Aminomethyltransferase, mitochondrial (GCV1), Saccharomyces cerevisiae

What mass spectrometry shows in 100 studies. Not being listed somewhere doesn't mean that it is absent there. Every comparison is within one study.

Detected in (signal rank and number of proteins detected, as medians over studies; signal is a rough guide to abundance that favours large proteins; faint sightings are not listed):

- meiotic cells: no. 430 of 2600 (1 study)
- cultured cells: no. 620 of 3000 (82 studies, middle half 420 to 910)
- colonies: no. 1200 of 2500 (1 study)

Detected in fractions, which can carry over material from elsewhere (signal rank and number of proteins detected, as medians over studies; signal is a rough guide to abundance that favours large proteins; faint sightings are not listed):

- cultured cells, mitochondria: no. 190 of 2600 (7 studies, 100 to 710)
- cultured cells, 3,000 g pellet: no. 400 of 3900 (1 study)
- cultured cells, vacuoles: no. 320 of 2100 (1 study)
- cultured cells, 1,000 g pellet: no. 500 of 3900 (1 study)
- cultured cells, 6,000 g pellet: no. 1100 of 4000 (1 study)

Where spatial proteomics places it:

- mitochondrion: yeast cells

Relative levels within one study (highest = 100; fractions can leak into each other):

- fractions of cultured cells: whole 100, ER membranes, Rtn1 immunoisolation 22, crude membranes 20, carbonate-washed membranes 8
- fractions of cultured cells: 3,000 g pellet 100, 1,000 g pellet 69, 6,000 g pellet 27, 78,000 g pellet 1, down to 24,000 g pellet 1

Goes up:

- rpn4 deletion vs wild type, both untreated — wild-type Saccharomyces cerevisiae cells grown in SCD medium — 1.5× (n=4)
- nitrogen limitation (C/N 30) vs carbon limitation — Saccharomyces cerevisiae chemostat cultures at dilution rate 0.2 per hour — 1.7× (n=2)
- nitrogen limitation (C/N 50) vs carbon limitation — Saccharomyces cerevisiae chemostat cultures at dilution rate 0.2 per hour — 2× (n=2)
- nitrogen limitation (C/N 115) vs carbon limitation — Saccharomyces cerevisiae chemostat cultures at dilution rate 0.2 per hour — 2.5× (n=2)
- NatB catalytic subunit (naa20) knockout vs wild type, both in synthetic complete medium at 30 °C — BY4741 yeast cells — 1.9× (n=4)
- heat stress 37 °C for 30 min vs 25 °C, both with bortezomib — Saccharomyces cerevisiae cells in culture, treated with bortezomib — 1.6× (n=3)
- tryptophan-lacking vs tryptophan-containing medium, both in hydroxyurea — ymr1∆ inp53∆ mutant Saccharomyces cerevisiae cells — 12× (n=3)
- Q97-GFP vs Q25-GFP expression for 4.5 h in GAL-Mia40 cells — NP-40-soluble fraction of Saccharomyces cerevisiae cells — 1.3× (n=3)
- 42 °C for 60 min vs 25 °C, Hsf1-depleted Msn2/4-deleted cells — Saccharomyces cerevisiae cells — 3.7× (n=3)
- 37 °C for 60 min vs 25 °C, Hsf1-depleted Msn2/4-deleted cells — Saccharomyces cerevisiae cells — 5.7× (n=3)
- Hsf1 depletion with Msn2/Msn4 deletion vs wild type, at 37 °C for 60 min — Saccharomyces cerevisiae cells — 2.5× (n=3)
- 5 h vs 0 h in sporulation medium — diploid SK1 budding yeast cells — 1.7× (n=3)
- 10 h vs 0 h in sporulation medium — diploid SK1 budding yeast cells — 2× (n=3)
- rrp6 deletion vs wild type, both naive — Saccharomyces cerevisiae BY4741 rrp6 deletion cells vs Saccharomyces cerevisiae BY4741 wild-type cells — 2× (n=4)
- ubc4 deletion vs wild type — exponentially growing Saccharomyces cerevisiae W303 cells in YEPD medium at 25 °C — 1.8× (n=3)
- 41°C for 4 h vs 25°C, in wild-type — Saccharomyces cerevisiae BY4741 cells grown in YPD — 2.6× (n=3)
- heat stress (39 C) vs unstressed — formaldehyde cross-linked total lysate (low-speed clarified) of Saccharomyces cerevisiae cells expressing Myc-tagged Tpk3 — 1.6× (n=3)
- heat stress (39 C) vs unstressed, supernatant fraction — high-speed sedimentation fractions of cross-linked lysate of Saccharomyces cerevisiae cells expressing Myc-tagged Tpk3 — 1.7× (n=3)
- 2 h glycerol at 37°C vs glucose, wild type — Saccharomyces cerevisiae BY4741 cells — 2× (n=4)
- desiccated and rehydrated soluble fraction vs total lysate — clarified lysate of Saccharomyces cerevisiae BY4742 cells from log-phase culture — 2.4× (n=3)
- ethanol vs glucose as carbon source, wild type — Saccharomyces cerevisiae cells — 4.1× (n=4)
- prior heat shock vs no heat shock, 1 h glucose starvation — haploid Saccharomyces cerevisiae cells grown in SCD medium — 1.9× (n=4)
- prior heat shock vs no heat shock, 20 h glucose starvation — haploid Saccharomyces cerevisiae cells grown in SCD medium — 1.7× (n=4)
- prior heat shock vs no heat shock, 1 h glucose starvation with antimycin A — haploid Saccharomyces cerevisiae cells grown in SCD medium — 1.9× (n=4)
- prior heat shock vs no heat shock, 20 h glucose starvation with antimycin A — haploid Saccharomyces cerevisiae cells grown in SCD medium — 2.2× (n=4)

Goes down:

- Zeocin vs untreated, in wild-type cells — chromatin fraction of alpha-factor G1-arrested Saccharomyces cerevisiae cells — 1.3× (n=3)
- 2 h recovery vs YPE growth, wild type — Saccharomyces cerevisiae cells — 1.9× (n=3)
- atg13 deletion vs wild type, both under nitrogen starvation — Saccharomyces cerevisiae W303-derived yeast cells — 1.7× (n=3)
- atg13 pho81 double deletion vs wild type, both under nitrogen starvation — Saccharomyces cerevisiae W303-derived yeast cells — 1.7× (n=3)
- oleate vs glucose as carbon source — whole cells of Saccharomyces cerevisiae strain BY4741 — 1.7× (n=4)

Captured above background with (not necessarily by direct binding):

- Hsp78-GFP pull-down vs control pull-down, both in rho0 cells — anti-GFP pull-downs from Saccharomyces cerevisiae rho0 cells lacking mitochondrial DNA grown in galactose medium — quantified only in rho0 Hsp78-GFP (n=4)
- Psd1-His vs untagged wild type — Psd1-His containing complexes from mitochondria of Saccharomyces cerevisiae — 4.4× (n=4)